Ank2 – Ankyrin 2, Rattus norvegicus [A0A0G2K6R9]

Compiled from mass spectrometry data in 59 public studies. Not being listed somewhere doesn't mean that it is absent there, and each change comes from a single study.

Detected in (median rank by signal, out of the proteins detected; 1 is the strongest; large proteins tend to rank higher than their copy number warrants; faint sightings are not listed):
- neurointermediate lobe of pituitary — rank 22 of 7400 (2 studies, 20 to 25)
- medial prefrontal cortex — rank 68 of 4500 (1 study)
- medial amygdala — rank 71 of 4500 (1 study)
- hippocampus — rank 96 of 4200 (10 studies, middle half 78 to 490)
- neocortex — rank 86 of 3300 (1 study)
- frontal cortex — rank 130 of 5800 (2 studies, 42 to 230)
- visual cortex — rank 82 of 1900 (1 study)
- cerebellum molecular layer — rank 200 of 5100 (1 study)
- cerebellar white matter — rank 300 of 4900 (1 study)
- spinal cord — rank 410 of 6700 (2 studies, 350 to 470)
- cortical neurons — rank 340 of 3300 (2 studies, 78 to 590)
- brain — rank 390 of 3300 (5 studies, 300 to 520)
- right atrium — rank 670 of 5700 (1 study)
- heart left ventricle — rank 520 of 3300 (3 studies, 490 to 1400)
- left atrium — rank 680 of 5600 (1 study)
- right ventricle — rank 670 of 5300 (1 study)
- trigeminal ganglion — rank 730 of 4800 (1 study)
- left ventricle — rank 790 of 5400 (1 study)
- spinal dorsal horn — rank 470 of 1700 (1 study)
- heart — rank 1000 of 4200 (9 studies, middle half 690 to 1400)
- skeletal muscle — rank 960 of 3400 (1 study)
- oligodendrocyte precursor cells — rank 980 of 3400 (1 study)
- cultured neuronal cells — rank 1400 of 6300 (1 study)
- nucleus accumbens — rank 1400 of 5900 (2 studies, 700 to 2000)
- INS-1E cells — rank 1800 of 10000 (1 study)
- ependymal cells — rank 710 of 1100 (1 study)
- lung — rank 1900 of 7600 (2 studies, 1600 to 2100)
- cardiomyocytes — rank 1800 of 5500 (1 study)
- cochlea — rank 1200 of 2000 (1 study)
- submandibular gland — rank 1800 of 4700 (1 study)
- testis — rank 2200 of 4400 (2 studies, 1800 to 2600)
- bone marrow mesenchymal stromal cells — rank 3000 of 7300 (1 study)
- kidney — rank 3000 of 6500 (2 studies, 1500 to 4600)
- heart primordium — rank 3400 of 7200 (1 study)
- atrial cardiomyocytes — rank 2700 of 4400 (1 study)

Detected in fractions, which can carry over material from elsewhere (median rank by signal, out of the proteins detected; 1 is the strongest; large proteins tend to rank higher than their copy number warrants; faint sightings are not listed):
- frontal cortex, synaptosomes — rank 22 of 6700 (1 study)
- hippocampus, synaptoneurosomes — rank 17 of 3800 (1 study)
- forebrain, postsynaptic density lattice — rank 11 of 360 (1 study)
- cultured neuronal cells, culture medium — rank 56 of 2900 (1 study)
- striatum, membranes — rank 83 of 2400 (1 study)
- INS-1E cells, nucleus — rank 690 of 9300 (1 study)
- INS-1E cells, membranes — rank 1500 of 9300 (1 study)
- INS-1E cells, cytoplasm — rank 1800 of 6800 (1 study)

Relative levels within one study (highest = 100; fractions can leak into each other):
- skeletal muscle 100, kidney 67, lung 54, testis 29
- fractions of INS-1E cells: nucleus 100, membranes 24, whole 20, cytoplasm 19

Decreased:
- hearts of young Sprague-Dawley rats, males and females pooled | doxorubicin vs saline | 1.6× (n=6)

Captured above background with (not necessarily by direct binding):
- streptavidin pull-downs of biotinylated proteins from cultured rat cortical neurons expressing BioID2 fusions | TTBK2 pull-down vs GFP control | 3.1× (n=3)

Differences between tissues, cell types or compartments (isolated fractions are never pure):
- Rattus norvegicus brain | synaptic vesicle fraction vs synaptosome fraction | 11× lower (n=3)
- Rattus norvegicus INS-1E cells | nucleus vs total lysate | 4.7× higher (n=3)
- Rattus norvegicus | testis vs kidney | 2.3× lower (n=4)

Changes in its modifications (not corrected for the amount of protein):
- S29 phosphorylation (A0A0G2K6R9): brain of adult male Sprague-Dawley rats | polymyxin B (1.0 mg/kg, 1 h) vs vehicle | 12× higher (n=5)